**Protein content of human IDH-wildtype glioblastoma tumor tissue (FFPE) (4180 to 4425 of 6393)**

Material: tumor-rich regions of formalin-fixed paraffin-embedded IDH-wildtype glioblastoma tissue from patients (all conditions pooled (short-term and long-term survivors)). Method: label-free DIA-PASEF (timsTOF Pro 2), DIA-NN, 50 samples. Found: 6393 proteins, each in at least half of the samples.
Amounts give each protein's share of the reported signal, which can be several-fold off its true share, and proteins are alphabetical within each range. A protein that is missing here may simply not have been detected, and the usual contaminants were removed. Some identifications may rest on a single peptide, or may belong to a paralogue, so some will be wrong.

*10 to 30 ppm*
Arf-GAP with coiled-coil, ANK repeat and PH domain-containing protein 2 (ACAP2); Adenylate cyclase type 2 (ADCY2); Arf-GAP with GTPase, ANK repeat and PH domain-containing protein 3 (AGAP3); RAC-beta serine/threonine-protein kinase (AKT2); Ankyrin repeat and MYND domain-containing protein 2 (ANKMY2); Anoctamin-8 (ANO8); AP-1 complex subunit gamma-like 2 (AP1G2); AP-1 complex subunit sigma-2 (AP1S2); Amyloid beta A4 precursor protein-binding family B member 1-interacting protein (APBB1IP); Serine/threonine-protein kinase A-Raf (ARAF); Arginase-1 (ARG1); Rho GTPase-activating protein 5 (ARHGAP5); Rho GTPase-activating protein 9 (ARHGAP9); AT-rich interactive domain-containing protein 1A (ARID1A); Phospholipid-transporting ATPase IH (ATP11A); Attractin (ATRN).
BAG family molecular chaperone regulator 1 (BAG1); BAG family molecular chaperone regulator 2 (BAG2); Breakpoint cluster region protein (BCR); Integrator complex assembly factor BRAT1 (BRAT1); BSD domain-containing protein 1 (BSDC1); Complement C2 (C2); Phospholipid transfer protein C2CD2L (C2CD2L); Carbonic anhydrase-related protein (CA8); Carbonic anhydrase 9 (CA9); Calcium/calmodulin-dependent protein kinase type 1D (CAMK1D); 3-oxoacyl-[acyl-carrier-protein] reductase (CBR4); Chromobox protein homolog 5 (CBX5); Coiled-coil domain-containing protein 12 (CCDC12); CD109 antigen (CD109); SLAM family member 5 (CD84); Cell division cycle protein 16 homolog (CDC16).
Cadherin EGF LAG seven-pass G-type receptor 2 (CELSR2); Centrosomal protein of 97 kDa (CEP97); Centrin-2 (CETN2); CGG triplet repeat-binding protein 1 (CGGBP1); Choline/ethanolamine kinase (CHKB); Chromatin target of PRMT1 protein (CHTOP); H(+)/Cl(-) exchange transporter 6 (CLCN6); Bis(monoacylglycero)phosphate synthase CLN5 (CLN5); Metal transporter CNNM3 (CNNM3); CCR4-NOT transcription complex subunit 7 (CNOT7); Cytochrome c oxidase assembly factor 6 homolog (COA6); NADPH-dependent 3-demethoxyubiquinone 3-hydroxylase, mitochondrial (COQ7); Quinone oxidoreductase-like protein 1 (CRYZL1); Cysteine sulfinic acid decarboxylase (CSAD); CSDA; Chondroitin sulfate proteoglycan 5 (CSPG5).
Lysosomal protective protein (CTSA); DCN1-like protein 4 (DCUN1D4); DET1- and DDB1-associated protein 1 (DDA1); Differentially expressed in FDCP 6 homolog (DEF6); Diacylglycerol kinase alpha (DGKA); ATP-dependent DNA/RNA helicase DHX36 (DHX36); Disks large homolog 2 (DLG2); Dedicator of cytokinesis protein 2 (DOCK2); Dolichol kinase (DOLK); DSCR3; Dysbindin (DTNBP1); DUS2L; Nondiscriminating glutamyl-tRNA synthetase EARS2, mitochondrial (EARS2); Egl nine homolog 1 (EGLN1); Elongator complex protein 2 (ELP2); Elongator complex protein 5 (ELP5).
Endoglin (ENG); Endoplasmic reticulum lectin 1 (ERLEC1); Transcription factor ETV6 (ETV6); Protein FAM50A (FAM50A); F-box only protein 2 (FBXO2); Bis(5'-adenosyl)-triphosphatase (FHIT); FH1/FH2 domain-containing protein 1 (FHOD1); FAD-dependent oxidoreductase domain-containing protein 2 (FOXRED2); Glutamyl-tRNA(Gln) amidotransferase subunit C, mitochondrial (GATC); Glycerophosphoinositol inositolphosphodiesterase GDPD2 (GDPD2); Gamma-glutamylcyclotransferase (GGCT); Glucose-induced degradation protein 8 homolog (GID8); Glomulin (GLMN); Glycolipid transfer protein (GLTP); Guanine nucleotide-binding protein G(I)/G(S)/G(O) subunit gamma-10 (GNG10); Golgi phosphoprotein 3-like (GOLPH3L).
Golgi SNAP receptor complex member 2 (GOSR2); Platelet glycoprotein IX (GP9); G protein-regulated inducer of neurite outgrowth 1 (GPRIN1); G-protein-signaling modulator 1 (GPSM1); Glutathione peroxidase 7 (GPX7); GRAM domain-containing protein 4 (GRAMD4); GTDC2; General transcription factor 3C polypeptide 2 (GTF3C2); General transcription factor 3C polypeptide 3 (GTF3C3); Intracellular hyaluronan-binding protein 4 (HABP4); HAUS augmin-like complex subunit 4 (HAUS4); hCG_1816139; Histone deacetylase 2 (HDAC2); High mobility group nucleosome-binding domain-containing protein 4 (HMGN4); Intercellular adhesion molecule 3 (ICAM3); Protein-S-isoprenylcysteine O-methyltransferase (ICMT).
Gamma-interferon-inducible lysosomal thiol reductase (IFI30); U3 small nucleolar ribonucleoprotein protein IMP4 (IMP4); Integrator complex subunit 3 (INTS3); Pre-mRNA-splicing factor ISY1 homolog (ISY1); Inter-alpha-trypsin inhibitor heavy chain H3 (ITIH3); Putative monooxygenase p33MONOX (KIAA1191); Sickle tail protein homolog (KIAA1217); Uncharacterized protein KIAA1671 (KIAA1671); Kinesin-like protein KIF1B (KIF1B); Kinesin-associated protein 3 (KIFAP3); Kinase suppressor of Ras 1 (KSR1); Galectin-related protein (LGALSL); LIM domain kinase 1 (LIMK1); VIP36-like protein (LMAN2L); Lon protease homolog 2, peroxisomal (LONP2); LPHN1.
E3 ubiquitin-protein ligase listerin (LTN1); Ly-6/neurotoxin-like protein 1 (LYNX1); Complex III assembly factor LYRM7 (LYRM7); Cation-dependent mannose-6-phosphate receptor (M6PR); Membrane-associated guanylate kinase, WW and PDZ domain-containing protein 1 (MAGI1); Ensconsin (MAP7); Metallo-beta-lactamase domain-containing protein 1 (MBLAC1); Induced myeloid leukemia cell differentiation protein Mcl-1 (MCL1); RNA N(6)-adenosine-methyltransferase METTL16 (METTL16); Mitofusin-1 (MFN1); MICAL-like protein 2 (MICALL2); E3 ubiquitin-protein ligase Midline-1 (MID1); Mitochondrial intermediate peptidase (MIPEP); Corrinoid adenosyltransferase MMAB (MMAB); Neutrophil collagenase (MMP8); MRG/MORF4L-binding protein (MRGBP).
Large ribosomal subunit protein uL1m (MRPL1); Large ribosomal subunit protein mL46 (MRPL46); Large ribosomal subunit protein mL48 (MRPL48); Large ribosomal subunit protein mL49 (MRPL49); Small ribosomal subunit protein uS14m (MRPS14); RNA-binding protein Musashi homolog 1 (MSI1); Microsomal triglyceride transfer protein large subunit (MTTP); Neurobeachin (NBEA); Neurocalcin-delta (NCALD); Neutrophil cytosol factor 2 (NCF2); NEDD4 family-interacting protein 1 (NDFIP1); Acyl carrier protein, mitochondrial (NDUFAB1); Sialidase-1 (NEU1); Atrial natriuretic peptide receptor 2 (NPR2); Nuclear respiratory factor 1 (NRF1); Nuclear RNA export factor 1 (NXF1).
Protein-arginine deiminase type-1 (PADI1); Poly(ADP-ribose) glycohydrolase (PARG); Inactive tyrosine-protein kinase PEAK1 (PEAK1); Phosphorylated adapter RNA export protein (PHAX); PIH1 domain-containing protein 1 (PIH1D1); 1-phosphatidylinositol 4,5-bisphosphate phosphodiesterase gamma-2 (PLCG2); Perilipin-2 (PLIN2); Plexin domain-containing protein 2 (PLXDC2); Polymerase delta-interacting protein 3 (POLDIP3); DNA-directed RNA polymerases I, II, and III subunit RPABC1 (POLR2E); DNA-directed RNA polymerases I, II, and III subunit RPABC2 (POLR2F); Liprin-beta-2 (PPFIBP2); Peptidyl-prolyl cis-trans isomerase E (PPIE); RelA-associated inhibitor (PPP1R13L); Protein phosphatase 1 regulatory subunit 1B (PPP1R1B); Nuclear inhibitor of protein phosphatase 1 (PPP1R8).
Serine/threonine-protein phosphatase 2A 55 kDa regulatory subunit B delta isoform (PPP2R2D); Serine/threonine-protein phosphatase 6 regulatory subunit 2 (PPP6R2); 5'-AMP-activated protein kinase catalytic subunit alpha-2 (PRKAA2); Protein kinase C delta type (PRKCD); Pre-mRNA-processing factor 39 (PRPF39); Protein PRRC2B (PRRC2B); Presenilin-1 (PSEN1); Protein prenyltransferase alpha subunit repeat-containing protein 1 (PTAR1); Prostacyclin synthase (PTGIS); Tyrosine-protein phosphatase non-receptor type 3 (PTPN3); Periodic tryptophan protein 1 homolog (PWP1); PX domain-containing protein kinase-like protein (PXK); Ras-related protein Rab-3D (RAB3D); Geranylgeranyl transferase type-2 subunit beta (RABGGTB); Ras-related protein Rap-2c (RAP2C); Calcipressin-1 (RCAN1).
RalBP1-associated Eps domain-containing protein 1 (REPS1); Resistin (RETN); Man(5)GlcNAc(2)-PP-dolichol translocation protein RFT1 (RFT1); Regulator of G-protein signaling 7 (RGS7); Receptor-interacting serine/threonine-protein kinase 2 (RIPK2); E3 ubiquitin-protein ligase RNF123 (RNF123); E3 ubiquitin-protein ligase RNF31 (RNF31); RNMTL1; Arginine/serine-rich coiled-coil protein 2 (RSRC2); Serum amyloid A-1 protein (SAA1); Sacsin (SACS); Sterile alpha motif domain-containing protein 9 (SAMD9); Protein SCAI (SCAI); Sodium channel protein type 2 subunit alpha (SCN2A); Short coiled-coil protein (SCOC); Stromal cell-derived factor 2 (SDF2).
SELO; Semaphorin-4B (SEMA4B); Protein SERAC1 (SERAC1); SH3 domain-binding protein 2 (SH3BP2); SH3 and multiple ankyrin repeat domains protein 3 (SHANK3); Solute carrier family 12 member 8 (SLC12A8); Sodium-dependent neutral amino acid transporter SLC6A17 (SLC6A17); SWI/SNF-related matrix-associated actin-dependent regulator of chromatin subfamily A member 1 (SMARCA1); SWI/SNF complex subunit SMARCC1 (SMARCC1); Sorting nexin-30 (SNX30); Transcription factor SOX-2 (SOX2); Signal peptidase complex subunit 1 (SPCS1); Spectrin beta chain, non-erythrocytic 4 (SPTBN4); SRC kinase signaling inhibitor 1 (SRCIN1); Serine/arginine repetitive matrix protein 1 (SRRM1); START domain-containing protein 10 (STARD10).
Signal transducer and activator of transcription 5B (STAT5B); Tyrosine-protein kinase SYK (SYK); Transforming acidic coiled-coil-containing protein 1 (TACC1); Protein TANC2 (TANC2); Transmembrane anterior posterior transformation protein 1 homolog (TAPT1); TBC1 domain family member 13 (TBC1D13); FAST kinase domain-containing protein 4 (TBRG4); Telomere length regulation protein TEL2 homolog (TELO2); Telomeric repeat-binding factor 2-interacting protein 1 (TERF2IP); Testis-expressed protein 2 (TEX2); Thrombospondin-2 (THBS2); Probable tRNA(His) guanylyltransferase (THG1L); Mitochondrial import inner membrane translocase subunit Tim8 A (TIMM8A); Mitochondrial import inner membrane translocase subunit Tim8 B (TIMM8B); Bax inhibitor 1 (TMBIM6); Transmembrane protein 115 (TMEM115).
Protein kish-A (TMEM167A); Trinucleotide repeat-containing gene 18 protein (TNRC18); EKC/KEOPS complex subunit TPRKB (TPRKB); TNF receptor-associated factor 6 (TRAF6); Trafficking protein particle complex subunit 8 (TRAPPC8); Trafficking protein particle complex subunit 9 (TRAPPC9); TRIO and F-actin-binding protein (TRIOBP); Triple QxxK/R motif-containing protein (TRIQK); tRNA (uracil-5-)-methyltransferase homolog A (TRMT2A); tRNA (adenine(58)-N(1))-methyltransferase non-catalytic subunit TRM6 (TRMT6); tRNA 2'-phosphotransferase 1 (TRPT1); UDP-N-acetylhexosamine pyrophosphorylase (UAP1); Putative E3 ubiquitin-protein ligase UBR7 (UBR7); Ubiquitin carboxyl-terminal hydrolase 4 (USP4); Protein UXT (UXT); Vang-like protein 2 (VANGL2).
Intermembrane lipid transfer protein VPS13D (VPS13D); WD repeat-containing protein 54 (WDR54); 5'-3' exoribonuclease 1 (XRN1); 3'-5' RNA helicase YTHDC2 (YTHDC2); Zinc finger protein 428 (ZNF428); Centromere/kinetochore protein zw10 homolog (ZW10).